GSTU5, Glutathione S-transferase U5 in Arabidopsis thaliana

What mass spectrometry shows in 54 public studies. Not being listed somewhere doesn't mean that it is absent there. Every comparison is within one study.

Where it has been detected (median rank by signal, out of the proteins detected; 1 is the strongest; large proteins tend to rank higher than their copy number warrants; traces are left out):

- leaf epidermis; no. 620 of 3700 (1 study)
- rosette; no. 580 of 3100 (4 studies, 340 to 830)
- dry seed; no. 560 of 2800 (1 study)
- shoot; no. 710 of 4400 (5 studies, 580 to 890)
- leaf epidermis (Arabidopsis thaliana with Fusarium graminearum); no. 660 of 3600 (1 study)
- seed; no. 450 of 1400 (3 studies, 380 to 840)
- leaf; no. 700 of 2600 (14 studies, middle half 560 to 910)
- whole plant; no. 970 of 4600 (5 studies, 470 to 1700)
- seedling; no. 970 of 3800 (17 studies, middle half 700 to 1500)
- seedling (Arabidopsis thaliana with Actinacidiphila cocklensis); no. 910 of 2400 (1 study)
- seedling (Arabidopsis thaliana with Actinacidiphila bryophytorum); no. 950 of 2400 (1 study)
- cell suspension culture; no. 1400 of 4800 (1 study)
- root; no. 2200 of 6600 (3 studies, 1500 to 2400)

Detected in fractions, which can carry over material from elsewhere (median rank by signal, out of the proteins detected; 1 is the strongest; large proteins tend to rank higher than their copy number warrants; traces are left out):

- cell suspension culture, soluble fraction; no. 490 of 6000 (1 study)
- seed, monosomes; no. 720 of 6300 (1 study)
- leaf, ammonium sulfate fraction; no. 380 of 1300 (1 study)
- cotyledon, soluble fraction; no. 450 of 1800 (1 study)

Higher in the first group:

- jasmonic acid vs control medium — chromatin-enriched fraction of 5-day-old etiolated Arabidopsis thaliana al6 mutant seedling shoots — 8.1x (n=3)
- cold (5 °C, 7 days) in the dark vs 20 °C at standard light, both with dexamethasone — leaves of hydroponically grown Arabidopsis thaliana plants carrying dexamethasone-inducible Agrobacterium ipt (DEX:IPT) — 3.2x
- 8 h high light vs normal light — leaves of 5-week-old Arabidopsis thaliana Col-0 plants — 1.7x (n=4)
- Cvi-0 vs Col-0, imbibed seeds, monosomal fraction — seeds of Arabidopsis thaliana accession Cvi-0 vs seeds of Arabidopsis thaliana accession Col-0 — 1.8x (n=3)
- 24 h white light vs 0 h (etiolated) — whole seedlings of Arabidopsis thaliana Col-0 grown 3 days in the dark — 1.8x (n=3)
- 150 mM NaCl for 2 days vs untreated, in Col-0 — seedlings of Arabidopsis thaliana Col-0 — 3.2x (n=3)
- carbon starvation vs control with carbon, in atg5 knockout — Arabidopsis thaliana plants — 1.7x (n=4)
- carbon starvation vs control with carbon, in atg7 knockout — Arabidopsis thaliana plants — 1.6x (n=4)
- carbon starvation vs control with carbon, in atg8 nine-gene mutant — Arabidopsis thaliana plants — 1.6x (n=4)

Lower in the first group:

- 26 h vs 6 h after imbibition — seeds of Arabidopsis thaliana Col-0 — 1.6x (n=3)
- 48 h vs 26 h after imbibition — seeds of Arabidopsis thaliana Col-0 — 1.9x (n=3)
- 72 h vs 48 h after imbibition — seeds of Arabidopsis thaliana Col-0 — 6.1x (n=3)
- 96 h white light vs 0 h (etiolated) — whole seedlings of Arabidopsis thaliana Col-0 grown 3 days in the dark — 1.6x (n=3)
- rof1 rof2 double mutant vs wild type, both at 22 °C — rof1 rof2 double mutant Arabidopsis thaliana seedlings vs wild-type Arabidopsis thaliana seedlings — 4.4x (n=3)
- lincomycin vs untreated, in Col-0 — 6-day-old Arabidopsis thaliana Col-0 seedlings — 2.5x (n=3)
- nitrogen starvation vs control with nitrogen — Arabidopsis thaliana Col-0 plants — 1.6x (n=4)